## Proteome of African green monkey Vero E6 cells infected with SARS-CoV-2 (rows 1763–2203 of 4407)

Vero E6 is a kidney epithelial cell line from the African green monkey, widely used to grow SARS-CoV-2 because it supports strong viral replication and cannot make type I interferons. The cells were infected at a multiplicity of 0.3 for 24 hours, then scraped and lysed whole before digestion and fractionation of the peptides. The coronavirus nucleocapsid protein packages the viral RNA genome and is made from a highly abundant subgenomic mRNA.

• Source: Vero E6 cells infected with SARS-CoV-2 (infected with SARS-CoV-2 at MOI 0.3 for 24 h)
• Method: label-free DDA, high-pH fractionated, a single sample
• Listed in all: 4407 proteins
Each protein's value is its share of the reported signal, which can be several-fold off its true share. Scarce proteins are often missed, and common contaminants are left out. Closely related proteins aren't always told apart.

XPO5 (Exportin 5): 36 ppm; SRPRA (SRP receptor subunit alpha): 36 ppm; STRN4 (Striatin 4): 36 ppm; OCIAD1 (OCIA domain containing 1): 36 ppm; VRK1 (VRK serine/threonine kinase 1): 36 ppm; IDH3G (Isocitrate dehydrogenase): 36 ppm; HGS (Hepatocyte growth factor-regulated tyrosine kinase substrate): 36 ppm; SIN3A (SIN3 transcription regulator family member A): 36 ppm; NRAS (NRAS proto-oncogene, GTPase): 36 ppm; ARMT1 (Acidic residue methyltransferase 1): 36 ppm; SUGP2 (SURP and G-patch domain containing 2): 35 ppm; DHX30 (DExH-box helicase 30): 35 ppm; AP1S1 (AP complex subunit sigma): 35 ppm; PPOX (Protoporphyrinogen oxidase): 35 ppm; MRPS5 (Mitochondrial ribosomal protein S5): 35 ppm; IFIT3 (Interferon induced protein with tetratricopeptide repeats 3): 35 ppm; PSMB8 (Proteasome subunit beta): 35 ppm; TMX3 (Thioredoxin related transmembrane protein 3): 35 ppm; XRCC1 (X-ray repair cross complementing 1): 35 ppm; LIMA1 (LIM domain and actin binding 1): 35 ppm; CTR9 (CTR9 homolog, Paf1/RNA polymerase II complex component): 35 ppm; HDHD2 (Haloacid dehalogenase like hydrolase domain containing 2): 35 ppm; MAVS (Mitochondrial antiviral signaling protein): 35 ppm; PPP4C (Serine/threonine-protein phosphatase): 35 ppm; ENAH (ENAH actin regulator): 35 ppm; TRIP12 (Thyroid hormone receptor interactor 12): 35 ppm; SUOX (Sulfite oxidase): 35 ppm.
PLEKHA6 (Pleckstrin homology domain containing A6): 35 ppm; SCRN1 (Secernin 1): 35 ppm; BMS1 (BMS1 ribosome biogenesis factor): 35 ppm; PNKP (Polynucleotide kinase 3-phosphatase): 35 ppm; ARF4 (ADP ribosylation factor 4): 35 ppm; A0A0D9SAB7 (Ribosomal_L18_c domain-containing protein): 34 ppm; A0A0D9R7L9 (RRM domain-containing protein): 34 ppm; DNTTIP2 (Deoxynucleotidyltransferase terminal interacting protein 2): 34 ppm; A0A0D9SC59 (PCI domain-containing protein): 34 ppm; L2HGDH (L-2-hydroxyglutarate dehydrogenase): 34 ppm; HEXIM1 (HEXIM P-TEFb complex subunit 1): 34 ppm; EMC2 (ER membrane protein complex subunit 2): 34 ppm; SHTN1 (Shootin 1): 34 ppm; ACSF3 (Acyl-CoA synthetase family member 3): 34 ppm; CPSF2 (Cleavage and polyadenylation specificity factor subunit 2): 34 ppm; WASF2 (WASP family member 2): 34 ppm; EXOC7 (Exocyst complex component 7): 34 ppm; HEATR1 (HEAT repeat containing 1): 34 ppm; DNAJC3 (DnaJ heat shock protein family (Hsp40) member C3): 34 ppm; ACOT7 (Acyl-CoA thioesterase 7): 34 ppm; SCRN2 (Secernin 2): 34 ppm; MYO1E (Myosin IE): 34 ppm; COBLL1 (Cordon-bleu WH2 repeat protein like 1): 34 ppm; MROH1 (Maestro heat like repeat family member 1): 34 ppm; NIBAN2 (Niban apoptosis regulator 2): 34 ppm; GATAD2B (GATA zinc finger domain containing 2B): 34 ppm; SYMPK (Symplekin): 34 ppm.
TBL1XR1 (Transducin beta like 1 X-linked receptor 1): 34 ppm; BCAS2 (BCAS2 pre-mRNA processing factor): 34 ppm; ECHDC1 (Ethylmalonyl-CoA decarboxylase 1): 34 ppm; GLYAT (Glycine-N-acyltransferase): 34 ppm; TLN2 (Talin 2): 34 ppm; EPM2AIP1 (EPM2A interacting protein 1): 34 ppm; A0A0D9RTH6 (Large ribosomal subunit protein bL19m): 34 ppm; ZC3H18 (Zinc finger CCCH-type containing 18): 34 ppm; A0A0D9SDU5 (Large ribosomal subunit protein uL14m): 34 ppm; D2HGDH (D-2-hydroxyglutarate dehydrogenase): 34 ppm; NFS1 (Aminotran_5 domain-containing protein): 34 ppm; DTYMK (Deoxythymidylate kinase): 33 ppm; CHERP (Calcium homeostasis endoplasmic reticulum protein): 33 ppm; EPN1 (Epsin 1): 33 ppm; CWC27 (CWC27 spliceosome associated cyclophilin): 33 ppm; RFC2 (Replication factor C subunit 2): 33 ppm; METAP1 (Methionine aminopeptidase): 33 ppm; GOSR1 (Golgi SNAP receptor complex member 1): 33 ppm; A0A0D9SAS8 (Small ubiquitin-related modifier): 33 ppm; PRPF4B (Pre-mRNA processing factor 4B): 33 ppm; UNC119B (Unc-119 lipid binding chaperone B): 33 ppm; MRPS30 (Mitochondrial ribosomal protein S30): 33 ppm; A0A0D9RT05 (Tudor domain-containing protein): 33 ppm; ROCK2 (Rho-associated protein kinase): 33 ppm; NADK2 (NAD kinase 2, mitochondrial): 33 ppm; EXOSC3 (Exosome component 3): 33 ppm; GALT (Galactose-1-phosphate uridylyltransferase): 33 ppm.
A0A0D9S2X7 (Acetyltransferase component of pyruvate dehydrogenase complex): 33 ppm; NUP88 (Nucleoporin 88): 33 ppm; DDB2 (Damage specific DNA binding protein 2): 33 ppm; PSMB9 (Proteasome subunit beta): 33 ppm; FKBP8 (Peptidylprolyl isomerase): 33 ppm; HIST1H1A (Histone cluster 1 H1 family member a): 33 ppm; PARVA (Parvin alpha): 33 ppm; KIF13B (Kinesin family member 13B): 33 ppm; ABCB8 (ATP binding cassette subfamily B member 8): 33 ppm; STRN (Striatin): 33 ppm; PITPNB (Phosphatidylinositol transfer protein beta): 33 ppm; ADNP (Activity dependent neuroprotector homeobox): 33 ppm; NDUFA6 (NADH dehydrogenase [ubiquinone] 1 alpha subcomplex subunit 6): 33 ppm; ACSS3 (Acyl-CoA synthetase short chain family member 3): 33 ppm; SNCA (Alpha-synuclein): 32 ppm; PPME1 (Protein phosphatase methylesterase 1): 32 ppm; A0A0D9S3J0 (Tim44 domain-containing protein): 32 ppm; TUBGCP3 (Gamma-tubulin complex component): 32 ppm; NIFK (Nucleolar protein interacting with the FHA domain of MKI67): 32 ppm; CARMIL1 (Capping protein regulator and myosin 1 linker 1): 32 ppm; HDGF (Heparin binding growth factor): 32 ppm; MAP2K2 (Mitogen-activated protein kinase kinase 2): 32 ppm; RNF40 (E3 ubiquitin protein ligase): 32 ppm; LSR (Lipolysis stimulated lipoprotein receptor): 32 ppm; ENOSF1 (Enolase superfamily member 1): 32 ppm; PMM2 (Phosphomannomutase): 32 ppm; OSBPL8 (Oxysterol-binding protein): 32 ppm.
WDR43 (WD repeat domain 43): 32 ppm; GLRX3 (Glutaredoxin 3): 32 ppm; SCAMP1 (Secretory carrier-associated membrane protein): 32 ppm; NUDT5 (Nudix hydrolase 5): 32 ppm; MICOS13 (MICOS complex subunit MIC13): 32 ppm; SH3GLB2 (SH3 domain containing GRB2 like, endophilin B2): 32 ppm; RPA2 (Replication protein A2): 32 ppm; UACA (Uveal autoantigen with coiled-coil domains and ankyrin repeats): 32 ppm; THOC2 (THO complex 2): 32 ppm; LNPK (Lunapark, ER junction formation factor): 32 ppm; A0A0D9S986 (Peptidyl-prolyl cis-trans isomerase): 32 ppm; SCAMP2 (Secretory carrier membrane protein 2): 32 ppm; WDR46 (WD repeat domain 46): 32 ppm; ATXN2 (Ataxin 2): 32 ppm; NUDT19 (Nudix hydrolase 19): 32 ppm; BCKDHA (2-oxoisovalerate dehydrogenase subunit alpha): 31 ppm; COL4A2 (Collagen type IV alpha 2 chain): 31 ppm; SAFB2 (Scaffold attachment factor B2): 31 ppm; TMEM177 (Transmembrane protein 177): 31 ppm; SEL1L (SEL1L adaptor subunit of ERAD E3 ubiquitin ligase): 31 ppm; TBCB (Tubulin folding cofactor B): 31 ppm; PLCD1 (Phosphoinositide phospholipase C): 31 ppm; CISD2 (CDGSH iron sulfur domain 2): 31 ppm; APOBEC3G (DNA dC->dU-editing enzyme APOBEC-3G): 31 ppm; ELMO2 (Engulfment and cell motility 2): 31 ppm; PHF6 (PHD finger protein 6): 31 ppm; ACTL6A (Actin like 6A): 31 ppm.
PRDX2 (Peroxiredoxin 2): 31 ppm; LARP1 (La ribonucleoprotein domain family member 1): 31 ppm; NDUFA2 (NADH dehydrogenase [ubiquinone] 1 alpha subcomplex subunit 2): 31 ppm; CRYBG1 (Crystallin beta-gamma domain containing 1): 31 ppm; WASHC1 (WASH complex subunit 1): 31 ppm; SMARCE1 (SWI/SNF related, matrix associated, actin dependent regulator of chromatin, subfamily e, member 1): 31 ppm; SLC16A1 (Solute carrier family 16 member 1): 31 ppm; CELF1 (CUGBP Elav-like family member 1): 31 ppm; MRPL46 (Mitochondrial ribosomal protein L46): 31 ppm; SGPL1 (Sphingosine-1-phosphate lyase 1): 31 ppm; POLR2E (RNA polymerase II subunit E): 31 ppm; CUL4A (Cullin 4A): 31 ppm; S100A13 (S100 calcium binding protein A13): 31 ppm; SPG7 (SPG7 matrix AAA peptidase subunit, paraplegin): 31 ppm; GPX1 (Glutathione peroxidase): 31 ppm; TUBA4A (Tubulin alpha chain): 31 ppm; PUM1 (Pumilio RNA binding family member 1): 31 ppm; PDPR (Pyruvate dehydrogenase phosphatase regulatory subunit): 31 ppm; GLOD4 (Glyoxalase domain containing 4): 31 ppm; A0A0D9R8Q0 (Discs large MAGUK scaffold protein 1): 31 ppm; PDCD6 (Programmed cell death 6): 31 ppm; SEC61G (SEC61 translocon gamma subunit): 31 ppm; CUL5 (Cullin 5): 31 ppm; STAU2 (Staufen double-stranded RNA binding protein 2): 31 ppm; POLE3 (DNA polymerase epsilon 3, accessory subunit): 31 ppm; TRMT10C (tRNA methyltransferase 10C, mitochondrial RNase P subunit): 31 ppm; UTP20 (UTP20 small subunit processome component): 31 ppm.
A0A0D9RFZ9 (Dynactin subunit 4): 31 ppm; NIT1 (Nitrilase 1): 31 ppm; METTL7A (Methyltransferase like 7A): 30 ppm; LMO7 (LIM domain 7): 30 ppm; CLPB (ClpB homolog, mitochondrial AAA ATPase chaperonin): 30 ppm; A0A0D9S8E2 (Ribosome assembly factor mrt4): 30 ppm; DCAF1 (DDB1 and CUL4 associated factor 1): 30 ppm; RRP9 (Ribosomal RNA processing 9, U3 small nucleolar RNA binding protein): 30 ppm; ASPH (Aspartate beta-hydroxylase): 30 ppm; NRBP1 (Nuclear receptor binding protein 1): 30 ppm; A0A0D9RBR0 (Large ribosomal subunit protein uL23m): 30 ppm; POLD2 (DNA polymerase delta 2, accessory subunit): 30 ppm; RPRD1A (Regulation of nuclear pre-mRNA domain containing 1A): 30 ppm; B3GAT3 (Galactosylgalactosylxylosylprotein 3-beta-glucuronosyltransferase): 30 ppm; LMF2 (Lipase maturation factor): 30 ppm; HSD17B8 (Hydroxysteroid 17-beta dehydrogenase 8): 30 ppm; FBP1 (Fructose-bisphosphatase 1): 30 ppm; NCOR2 (Nuclear receptor corepressor 2): 30 ppm; TXLNA (Taxilin alpha): 30 ppm; ADSSL1 (Adenylosuccinate synthetase isozyme 1): 30 ppm; SON (SON DNA binding protein): 30 ppm; ATG3 (Autophagy-related protein 3): 30 ppm; ADD3 (Adducin 3): 30 ppm; SNX4 (Sorting nexin 4): 30 ppm; CPNE1 (Copine 1): 30 ppm; PALM (Paralemmin): 30 ppm; A0A0D9SDL2 (BMP-2-inducible protein kinase C-terminal domain-containing protein): 30 ppm.
HIST1H2BK (Histone H2B): 30 ppm; TNS1 (Tensin 1): 30 ppm; A0A0D9RC37 (Ribulose-phosphate 3-epimerase): 29 ppm; RUFY1 (RUN and FYVE domain containing 1): 29 ppm; PSMF1 (Proteasome inhibitor subunit 1): 29 ppm; HACD3 (Very-long-chain (3R)-3-hydroxyacyl-CoA dehydratase): 29 ppm; GMPPB (GDP-mannose pyrophosphorylase B): 29 ppm; TMEM109 (Transmembrane protein 109): 29 ppm; EHD4 (EH domain containing 4): 29 ppm; MTA1 (Metastasis associated 1): 29 ppm; CARKD (ATP-dependent (S)-NAD(P)H-hydrate dehydratase): 29 ppm; AK1 (Adenylate kinase isoenzyme 1): 29 ppm; TBC1D5 (TBC1 domain family member 5): 29 ppm; CWC15 (CWC15 spliceosome associated protein homolog): 29 ppm; SPART (Spartin): 29 ppm; ARHGEF1 (Rho guanine nucleotide exchange factor 1): 29 ppm; SEC24B (SEC24 homolog B, COPII coat complex component): 29 ppm; HM13 (Histocompatibility minor 13): 29 ppm; AHCTF1 (AT-hook containing transcription factor 1): 29 ppm; AHCYL1 (Adenosylhomocysteinase like 1): 29 ppm; UPP1 (Uridine phosphorylase): 29 ppm; IMPDH1 (Inosine-5-monophosphate dehydrogenase): 29 ppm; ALG2 (ALG2 alpha-1,3/1,6-mannosyltransferase): 29 ppm; HIST1H2AJ (Histone H2A): 29 ppm; MOB1B (MOB kinase activator 1B): 29 ppm; YME1L1 (YME1 like 1 ATPase): 29 ppm; KRR1 (KRR1 small subunit processome component): 29 ppm.
NOD2 (Nucleotide binding oligomerization domain containing 2): 29 ppm; HGD (Homogentisate 1,2-dioxygenase): 29 ppm; EMSY (EMSY transcriptional repressor, BRCA2 interacting): 29 ppm; DDX50 (DExD-box helicase 50): 29 ppm; CMSS1 (Cms1 ribosomal small subunit homolog): 29 ppm; KPNA6 (Importin subunit alpha): 29 ppm; DNAJC11 (DnaJ heat shock protein family (Hsp40) member C11): 29 ppm; MCU (Mitochondrial calcium uniporter): 29 ppm; PYGL (Alpha-1,4 glucan phosphorylase): 29 ppm; RBM26 (RNA binding motif protein 26): 29 ppm; NDUFA4 (NDUFA4 mitochondrial complex associated): 29 ppm; ADSS (Adenylosuccinate synthetase isozyme 2): 29 ppm; PURB (Purine rich element binding protein B): 29 ppm; OXSR1 (Oxidative stress responsive kinase 1): 29 ppm; DDX41 (DEAD-box helicase 41): 28 ppm; STUB1 (STIP1 homology and U-box containing protein 1): 28 ppm; NDUFB9 (NADH:ubiquinone oxidoreductase subunit B9): 28 ppm; ARAP1 (ArfGAP with RhoGAP domain, ankyrin repeat and PH domain 1): 28 ppm; METTL7B (Methyltransferase like 7B): 28 ppm; IFI35 (Interferon induced protein 35): 28 ppm; A0A0D9S913 (40S ribosomal protein S27): 28 ppm; INPPL1 (Inositol polyphosphate phosphatase like 1): 28 ppm; TKFC (Triokinase and FMN cyclase): 28 ppm; BCL10 (BCL10 immune signaling adaptor): 28 ppm; SYNGR2 (Synaptogyrin): 28 ppm; LSM12 (LSM12 homolog): 28 ppm; DYNLRB2 (Dynein light chain roadblock): 28 ppm.
CPT1A (Carnitine palmitoyltransferase 1A): 28 ppm; IFIH1 (Interferon induced with helicase C domain 1): 28 ppm; UBE2O (Ubiquitin conjugating enzyme E2 O): 28 ppm; PKP4 (Plakophilin 4): 28 ppm; MRPL2 (Mitochondrial ribosomal protein L2): 28 ppm; NIP7 (60S ribosome subunit biogenesis protein NIP7 homolog): 28 ppm; FXR2 (FMR1 autosomal homolog 2): 28 ppm; ABHD16A (Abhydrolase domain containing 16A): 28 ppm; MDC1 (Mediator of DNA damage checkpoint 1): 28 ppm; RDH14 (Retinol dehydrogenase 14): 28 ppm; A0A0D9R478 (NADH dehydrogenase [ubiquinone] 1 beta subcomplex subunit 4): 28 ppm; CFL2 (Cofilin 2): 28 ppm; MRPS15 (Mitochondrial ribosomal protein S15): 28 ppm; PHACTR4 (Phosphatase and actin regulator): 28 ppm; NDUFB5 (NADH:ubiquinone oxidoreductase subunit B5): 28 ppm; PACSIN3 (Protein kinase C and casein kinase substrate in neurons 3): 28 ppm; ABAT (4-aminobutyrate aminotransferase): 28 ppm; NUP54 (Nucleoporin 54): 28 ppm; HDHD3 (Haloacid dehalogenase like hydrolase domain containing 3): 28 ppm; PEG10 (Paternally expressed 10): 28 ppm; RPAP3 (RNA polymerase II associated protein 3): 28 ppm; CPSF7 (Cleavage and polyadenylation specific factor 7): 28 ppm; ZC3H4 (Zinc finger CCCH-type containing 4): 28 ppm; COPS6 (COP9 signalosome subunit 6): 28 ppm; CHID1 (Chitinase domain containing 1): 28 ppm; CALD1 (Caldesmon 1): 28 ppm; DCPS (Decapping enzyme, scavenger): 28 ppm.
MGAT4B (Alpha-1,3-mannosyl-glycoprotein 4-beta-N-acetylglucosaminyltransferase B): 28 ppm; TACO1 (Translational activator of cytochrome c oxidase I): 28 ppm; COMT (Catechol O-methyltransferase): 27 ppm; TIGAR (TP53 induced glycolysis regulatory phosphatase): 27 ppm; IKBIP (IKBKB interacting protein): 27 ppm; MEMO1 (Mediator of cell motility 1): 27 ppm; TBC1D2 (TBC1 domain family member 2): 27 ppm; A0A0D9R590 (Galectin): 27 ppm; PHF5A (PHD finger protein 5A): 27 ppm; CHMP5 (Charged multivesicular body protein 5): 27 ppm; MCTS1 (Malignant T-cell-amplified sequence): 27 ppm; PUM3 (Pumilio RNA binding family member 3): 27 ppm; CEP170 (Centrosomal protein 170): 27 ppm; KIDINS220 (Kinase D interacting substrate 220): 27 ppm; CDH6 (Cadherin 6): 27 ppm; EIF2B5 (Eukaryotic translation initiation factor 2B subunit epsilon): 27 ppm; FN3KRP (Fructosamine 3 kinase related protein): 27 ppm; PAFAH1B1 (Platelet activating factor acetylhydrolase 1b regulatory subunit 1): 27 ppm; PPP5C (Serine/threonine-protein phosphatase): 27 ppm; ARF6 (ADP ribosylation factor 6): 27 ppm; SEH1L (SEH1 like nucleoporin): 27 ppm; SRPRB (SRP receptor subunit beta): 27 ppm; EMG1 (EMG1 N1-specific pseudouridine methyltransferase): 27 ppm; NOP14 (NOP14 nucleolar protein): 27 ppm; TSTA3 (Tissue specific transplantation antigen P35B): 27 ppm; AIP (AH receptor-interacting protein): 27 ppm; OARD1 (O-acyl-ADP-ribose deacylase 1): 27 ppm.
BRIX1 (Biogenesis of ribosomes BRX1): 27 ppm; PDLIM1 (PDZ and LIM domain 1): 27 ppm; KIF3B (Kinesin-like protein): 27 ppm; A0A0D9SAE0 (ATP synthase F(0) complex subunit f, mitochondrial): 27 ppm; A0A0D9SCZ5 (Ubiquitin-like domain-containing protein): 27 ppm; PPAN (Peter pan homolog): 27 ppm; MRPL53 (Mitochondrial ribosomal protein L53): 27 ppm; ANP32E (Acidic nuclear phosphoprotein 32 family member E): 27 ppm; ATL2 (Atlastin GTPase 2): 27 ppm; MICALL1 (MICAL like 1): 27 ppm; SMARCC1 (SWI/SNF related, matrix associated, actin dependent regulator of chromatin subfamily c member 1): 27 ppm; OXA1L (OXA1L mitochondrial inner membrane protein): 27 ppm; ANKHD1 (ANK_REP_REGION domain-containing protein): 27 ppm; NTMT1 (N-terminal Xaa-Pro-Lys N-methyltransferase 1): 27 ppm; A0A0D9RB91 (Transcription initiation factor IIF subunit alpha): 27 ppm; DFFA (DNA fragmentation factor subunit alpha): 26 ppm; RSC1A1 (Regulator of solute carriers 1): 26 ppm; PIGG (Phosphatidylinositol glycan anchor biosynthesis class G): 26 ppm; A0A0D9R5K9 (Membrane magnesium transporter): 26 ppm; DNAJA3 (DnaJ heat shock protein family (Hsp40) member A3): 26 ppm; UBE2K (Ubiquitin conjugating enzyme E2 K): 26 ppm; UBAP2L (Ubiquitin associated protein 2 like): 26 ppm; FLYWCH2 (FLYWCH family member 2): 26 ppm; LSS (Terpene cyclase/mutase family member): 26 ppm; GLUL (Glutamine synthetase): 26 ppm; SARS2 (AA_TRNA_LIGASE_II domain-containing protein): 26 ppm; PNPLA6 (Patatin like phospholipase domain containing 6): 26 ppm.
TRNT1 (tRNA nucleotidyl transferase 1): 26 ppm; FKBP5 (Peptidyl-prolyl cis-trans isomerase FKBP5): 26 ppm; RBM28 (RNA binding motif protein 28): 26 ppm; NDUFV2 (NADH:ubiquinone oxidoreductase core subunit V2): 26 ppm; NCOR1 (Nuclear receptor corepressor 1): 26 ppm; MRPS14 (Mitochondrial ribosomal protein S14): 26 ppm; RHOT2 (Mitochondrial Rho GTPase): 26 ppm; TXNRD2 (Thioredoxin reductase 2): 26 ppm; UQCRB (Cytochrome b-c1 complex subunit 7): 26 ppm; DEGS1 (Delta 4-desaturase, sphingolipid 1): 26 ppm; BZW2 (Basic leucine zipper and W2 domains 2): 26 ppm; TSG101 (Tumor susceptibility 101): 26 ppm; TOP2A (DNA topoisomerase 2): 26 ppm; UGT1A5 (UDP-glucuronosyltransferase): 26 ppm; GTPBP1 (GTP binding protein 1): 26 ppm; SLK (STE20 like kinase): 26 ppm; RABL6 (RAB, member RAS oncogene family like 6): 26 ppm; DNMT1 (DNA (cytosine-5)-methyltransferase): 25 ppm; A0A0D9SDV2 (Large ribosomal subunit protein uL30): 25 ppm; TM9SF3 (Transmembrane 9 superfamily member): 25 ppm; DDX20 (DEAD-box helicase 20): 25 ppm; SEC24D (SEC24 homolog D, COPII coat complex component): 25 ppm; PRKAR2B (Protein kinase cAMP-dependent type II regulatory subunit beta): 25 ppm; PNO1 (Partner of NOB1 homolog): 25 ppm; CSK (Tyrosine-protein kinase): 25 ppm; TMEM214 (Transmembrane protein 214): 25 ppm; RHPN2 (Rhophilin Rho GTPase binding protein 2): 25 ppm.
BIN1 (Bridging integrator 1): 25 ppm; ETFDH (Electron transfer flavoprotein-ubiquinone oxidoreductase): 25 ppm; GGCX (Gamma-glutamyl carboxylase): 25 ppm; EXOSC10 (Exosome component 10): 25 ppm; SWAP70 (Switching B cell complex subunit SWAP70): 25 ppm; COQ9 (Ubiquinone biosynthesis protein): 25 ppm; PKD2 (Polycystin 2, transient receptor potential cation channel): 25 ppm; HIP1R (Huntingtin interacting protein 1 related): 25 ppm; CIAPIN1 (Anamorsin): 25 ppm; RANBP3 (RAN binding protein 3): 25 ppm; CREB1 (cAMP responsive element binding protein 1): 25 ppm; EIF2B4 (Eukaryotic translation initiation factor 2B subunit delta): 25 ppm; MAPK14 (Mitogen-activated protein kinase): 25 ppm; SCAF4 (SR-related CTD associated factor 4): 25 ppm; UBE2Z (Ubiquitin conjugating enzyme E2 Z): 25 ppm; SEC23B (Protein transport protein SEC23): 25 ppm; ZCCHC8 (Zinc finger CCHC-type containing 8): 25 ppm; MAP4K4 (Mitogen-activated protein kinase kinase kinase kinase 4): 25 ppm; S100A16 (Protein S100): 25 ppm; ACSM3 (Acyl-CoA synthetase medium chain family member 3): 25 ppm; MAGT1 (Magnesium transporter 1): 25 ppm; ELAC2 (ElaC ribonuclease Z 2): 25 ppm; PARN (Poly(A)-specific ribonuclease): 25 ppm; CHP1 (Calcineurin like EF-hand protein 1): 25 ppm; AUP1 (AUP1 lipid droplet regulating VLDL assembly factor): 25 ppm; NME3 (Nucleoside diphosphate kinase): 25 ppm; MRPS27 (Mitochondrial ribosomal protein S27): 25 ppm.
VPS4B (Vacuolar protein sorting 4 homolog B): 25 ppm; TRIOBP (TRIO and F-actin binding protein): 25 ppm; IWS1 (Interacts with SUPT6H, CTD assembly factor 1): 25 ppm; LRRC40 (Leucine rich repeat containing 40): 25 ppm; EPS15 (Epidermal growth factor receptor pathway substrate 15): 25 ppm; A0A0D9S9G5 (Protein kinase domain-containing protein): 25 ppm; MARS2 (Methionyl-tRNA synthetase 2, mitochondrial): 24 ppm; VPS36 (Vacuolar protein sorting 36 homolog): 24 ppm; TMEM70 (Transmembrane protein 70): 24 ppm; STX4 (Syntaxin 4): 24 ppm; HIF1AN (Hypoxia inducible factor 1 subunit alpha inhibitor): 24 ppm; UBXN1 (UBX domain protein 1): 24 ppm; TMTC3 (Transmembrane O-mannosyltransferase targeting cadherins 3): 24 ppm; EIF2A (Eukaryotic translation initiation factor 2A): 24 ppm; OCRL (OCRL inositol polyphosphate-5-phosphatase): 24 ppm; UTP18 (UTP18 small subunit processome component): 24 ppm; LYAR (Ly1 antibody reactive): 24 ppm; JAM-1 (Junctional adhesion molecule): 24 ppm; EIF3J (Eukaryotic translation initiation factor 3 subunit J): 24 ppm; GNAI3 (G protein subunit alpha i3): 24 ppm; SEC13 (SEC13 homolog, nuclear pore and COPII coat complex component): 24 ppm; SMARCD2 (SWI/SNF related, matrix associated, actin dependent regulator of chromatin, subfamily d, member 2): 24 ppm; SNAP23 (Synaptosome associated protein 23): 24 ppm; RDX (Radixin): 24 ppm; GALNT12 (Polypeptide N-acetylgalactosaminyltransferase): 24 ppm; SNAP29 (Synaptosome associated protein 29): 24 ppm; ERCC3 (ERCC excision repair 3, TFIIH core complex helicase subunit): 24 ppm.
MRPS21 (Mitochondrial ribosomal protein S21): 24 ppm; CDC23 (Cell division cycle 23): 24 ppm; A0A0D9S9Q0 (Small ribosomal subunit protein bS16m): 24 ppm; MPHOSPH10 (U3 small nucleolar ribonucleoprotein protein MPP10): 24 ppm; OTUD6B (OTU domain containing 6B): 24 ppm; NEMF (Nuclear export mediator factor): 24 ppm; FAAH (Fatty acid amide hydrolase): 24 ppm; RAVER2 (Ribonucleoprotein, PTB binding 2): 24 ppm; RAB18 (RAB18, member RAS oncogene family): 24 ppm; CMTR1 (Cap methyltransferase 1): 24 ppm; PPFIBP1 (PPFIA binding protein 1): 24 ppm; AGFG1 (ArfGAP with FG repeats 1): 24 ppm; WDR3 (WD repeat domain 3): 24 ppm; UTP15 (UTP15 small subunit processome component): 24 ppm; MRPL16 (Mitochondrial ribosomal protein L16): 24 ppm; UBQLN1 (Ubiquilin 1): 24 ppm; IRAK1 (Interleukin 1 receptor associated kinase 1): 24 ppm; ANKLE2 (Ankyrin repeat and LEM domain containing 2): 24 ppm; MSI2 (Musashi RNA binding protein 2): 23 ppm; DHRS13 (Dehydrogenase/reductase 13): 23 ppm; A0A0D9RRE2 (Cofilin 2): 23 ppm; SMAD3 (Mothers against decapentaplegic homolog): 23 ppm; SYNE1 (Spectrin repeat containing nuclear envelope protein 1): 23 ppm; EXOC1 (Exocyst complex component 1): 23 ppm; UCHL3 (Ubiquitin carboxyl-terminal hydrolase): 23 ppm; RALBP1 (RalA binding protein 1): 23 ppm; NUDCD1 (NudC domain containing 1): 23 ppm.
PODXL (Podocalyxin): 23 ppm; A0A0D9RGF2 (Protein phosphatase 4 regulatory subunit 2): 23 ppm; PDP1 (Pyruvate dehyrogenase phosphatase catalytic subunit 1): 23 ppm; A0A0D9RZ66 (Protein kinase domain-containing protein): 23 ppm; POLR1A (RNA polymerase I subunit A): 23 ppm; MAPT (Microtubule-associated protein): 23 ppm; MRPL22 (Mitochondrial ribosomal protein L22): 23 ppm; ROCK1 (Rho-associated protein kinase): 23 ppm; BPHL (Biphenyl hydrolase like): 23 ppm.